**Small molecules in human pancreatic cyst fluid from low-grade intraductal papillary mucinous neoplasms (negative-ion LC-MS)**

Fluid was drawn by syringe from pancreatic cysts right after surgical removal. The lesions were intraductal papillary mucinous neoplasms (IPMNs) graded as low-grade dysplasia without malignant transformation. IPMNs are mucin-producing cystic growths of the pancreatic ducts that can progress to cancer, so cyst fluid is studied as a source of markers for grading them. Untargeted reversed-phase LC-MS in negative ion mode mainly detects acidic metabolites such as fatty acids, organic acids and bile acids.

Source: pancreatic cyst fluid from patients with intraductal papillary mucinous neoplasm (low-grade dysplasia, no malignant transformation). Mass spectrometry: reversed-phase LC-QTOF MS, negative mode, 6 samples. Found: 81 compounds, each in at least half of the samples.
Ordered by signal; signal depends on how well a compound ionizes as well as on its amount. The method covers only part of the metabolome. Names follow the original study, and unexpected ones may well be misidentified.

1. Uric acid
2. Oleic acid
3. Tryptophan  detected in 4 of 6
4. Arachidonic acid
5. Phenylalanine  detected in 5 of 6
6. Linoleic acid
7. Stearic acid
8. Palmitic acid
9. Hyodeoxycholic acid
10. 2-Hydroxy-3-methylbutyric acid
11. Citric acid
12. Isoleucine  detected in 5 of 6
13. Pyroglutamic acid
14. Docosahexaenoic acid
15. Tyrosine  detected in 5 of 6
16. 2-Hydroxyisobutyric acid  detected in 5 of 6
17. Hippuric acid  detected in 5 of 6
18. LPC 16:0  detected in 4 of 6
19. 3-(4-Hydroxyphenyl)lactic acid  detected in 5 of 6
20. Succinic acid
21. Palmitoleic acid
22. Isocitric acid  detected in 5 of 6
23. Xanthine
24. N-Acetylalanine  detected in 5 of 6
25. alpha-Linolenic acid
26. Inosine  detected in 5 of 6
27. LPE 18:0
28. Myristic acid
29. trans-Aconitic acid  detected in 5 of 6
30. Nervonic acid
31. Glycocholic acid
32. Theophylline  detected in 5 of 6
33. Heptadecanoic acid
34. Erucic acid
35. Uridine  detected in 4 of 6
36. Malic acid  detected in 5 of 6
37. Hypoxanthine  detected in 5 of 6
38. Azelaic acid
39. 1-Methyluric acid  detected in 3 of 6
40. FA 20:1
41. Ursodiol
42. 4-Acetaminophen sulfate  detected in 3 of 6
43. Glyceric acid  detected in 5 of 6
44. 1-Methylxanthine  detected in 5 of 6
45. N-Acetylglycine  detected in 4 of 6
46. Pyruvic acid  detected in 5 of 6
47. Arachidic acid
48. O-Succinylhomoserine  detected in 4 of 6
49. Benzoic acid  detected in 5 of 6
50. Deoxycholic acid  detected in 3 of 6
51. Suberic acid  detected in 5 of 6
52. Pantothenic acid  detected in 5 of 6
53. Adipic acid  detected in 4 of 6
54. Myristoleic acid  detected in 4 of 6
55. Salicylic acid  detected in 5 of 6
56. Lignoceric acid
57. Cholic acid  detected in 4 of 6
58. Behenic acid
59. Biliverdin  detected in 5 of 6
60. Sebacic acid  detected in 5 of 6
61. Lauric acid
62. Histidine  detected in 3 of 6
63. Glutaric acid  detected in 4 of 6
64. 3-Hydroxy-3-methylglutaric acid  detected in 4 of 6
65. Quinic acid  detected in 3 of 6
66. MG 18:1
67. Phytanic acid
68. Citramalic acid  detected in 3 of 6
69. Acetaminophen glucuronide  detected in 4 of 6
70. Glycolithocholic acid  detected in 3 of 6
71. Tricosanoic acid  detected in 4 of 6
72. UMP  detected in 3 of 6
73. IDP  detected in 3 of 6
74. 4-Pyridoxic acid  detected in 3 of 6
75. Indole-3-acetic acid  detected in 5 of 6
76. N-Acetylleucine  detected in 3 of 6
77. Hexacosanoic acid
78. Xanthosine  detected in 3 of 6
79. Glutamine  detected in 3 of 6
80. Corticosterone  detected in 4 of 6
81. Tridecanoic acid  detected in 3 of 6

Free fatty acids, including oleic, arachidonic, linoleic, stearic and palmitic acid, rank near the top next to uric acid and aromatic amino acids. Several bile acids are present, such as hyodeoxycholic, glycocholic, deoxycholic and cholic acid, along with ursodiol, which is also given as a drug. Acetaminophen sulfate and glucuronide, and caffeine-related methylxanthines, come from the patients' medication and diet.